Otub2 – Ubiquitin thioesterase OTUB2 in Mus musculus

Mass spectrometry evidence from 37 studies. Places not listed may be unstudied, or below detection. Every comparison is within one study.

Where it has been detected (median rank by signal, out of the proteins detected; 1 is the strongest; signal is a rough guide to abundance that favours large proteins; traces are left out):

testis	no. 1200 of 5200 (5 studies, 1000 to 2300)
full-grown oocytes	no. 1100 of 4200 (1 study)
round spermatids	no. 1400 of 5200 (1 study)
reticulocytes	no. 1000 of 2000 (1 study)
oocytes and preimplantation embryos	no. 1200 of 2600 (1 study)
saliva	no. 1400 of 2700 (1 study)
oocytes	no. 2000 of 3700 (1 study)
late 2-cell embryo	no. 2500 of 5200 (2 studies, 1900 to 3100)
MII oocytes	no. 2600 of 5200 (2 studies, 2000 to 3200)
late 1-cell embryo	no. 2900 of 5200 (2 studies, 2300 to 3500)
bone marrow pro/pre-B cells	no. 2700 of 4200 (1 study)
8-cell embryo	no. 2600 of 3900 (2 studies, 1700 to 3600)
mini-oocytes	no. 3300 of 6000 (1 study)
B16 cells	no. 3700 of 5600 (1 study)
spleen	no. 4400 of 7800 (2 studies, 4400 to 4500)
cortex	no. 4200 of 6700 (1 study)
hippocampus	no. 4500 of 7300 (4 studies, 4300 to 4600)
pancreatic islets	no. 5200 of 8500 (2 studies)
cerebral cortex	no. 4900 of 7200 (3 studies, 4200 to 5600)
lung fibroblasts	no. 5000 of 7100 (1 study)
brain	no. 6300 of 9700 (2 studies, 5900 to 6700)

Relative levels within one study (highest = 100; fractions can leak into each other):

fractions of neural stem cells: whole 100, cytosol 94, nucleus 26

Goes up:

LPS and IL-4 (24 h) vs naive, in CD19+ B cells sorted from lymph nodes of adult C57BL/6 mice: 3× (n=3)
TLR9 ligand added vs none, in wild-type B cells stimulated with anti-IgM and anti-CD40, in splenic CD23+ B cells from mice, purified and stimulated in vitro: 1.7× (n=4)
TLR9 ligand added vs none, in Rock1 knockout B cells stimulated with anti-IgM and anti-CD40, in splenic CD23+ B cells from mice, purified and stimulated in vitro: 1.7× (n=4)
Foxn1 overexpression vs GFP control, both in normoxia, in cultured mouse keratinocytes co-cultured with dermal fibroblasts: 7.1×
Foxn1 overexpression vs GFP control, both in hypoxia, in cultured mouse keratinocytes co-cultured with dermal fibroblasts: 6.5×
postnatal day 15 vs day 10, in oocytes isolated from mouse ovaries: quantified only in P15 (n=6)
cold (5 °C) vs thermoneutral (30 °C), 3 weeks, in subcutaneous white adipose tissue of male C57BL/6J mice: 2.3× (n=5)

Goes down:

leukemia with heterozygous mutant IL7R vs control pro/pre-B cells, in sorted CD45-intermediate B220-intermediate IgM-negative pro- and pre-B cell precursors from bone marrow of mice: 2.4× (n=3)
32 °C vs 37 °C, both in 350 mOsm/l medium, in quiescent primary lung fibroblasts from mice, grown to confluence in culture: 1.5× (n=2)
4F mini-oocytes (day 21) vs in vivo fully grown oocytes, in oocyte-like cells (mini-oocytes) induced in culture from mouse embryonic stem cells vs fully grown oocytes collected from ovaries of mice: 8× (n=3)
8F mini-oocytes (day 21) vs in vivo fully grown oocytes, in oocyte-like cells (mini-oocytes) induced in culture from mouse embryonic stem cells vs fully grown oocytes collected from ovaries of mice: 6.5× (n=3)
Ube2h conditional knockout (Vav1-Cre) vs wild type, in sorted blood reticulocytes of mice: 1.6× (n=3)
4 weeks vs 1 week of age, in spleen of C57BL/6J mice: 1.8× (n=10)
8 weeks vs 4 weeks of age, in spleen of C57BL/6J mice: 1.6× (n=10)
human aromatase overexpression (AROM+) vs wild type, in testis of 11-month-old male mice: 2× (n=3)
Mov10l1 conditional knockout vs littermate control, in testes of adult mice: 41× (n=5)
NHWD870 (4 mg/kg, 3 weeks) vs untreated, in testis of six-week-old male C57 mice: 1.8× (n=3)

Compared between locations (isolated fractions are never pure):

nucleus vs whole cell input, in mouse neural stem cells: 3.8× lower (n=4)
nucleus vs cytosol, in mouse neural stem cells: 3.7× lower (n=4)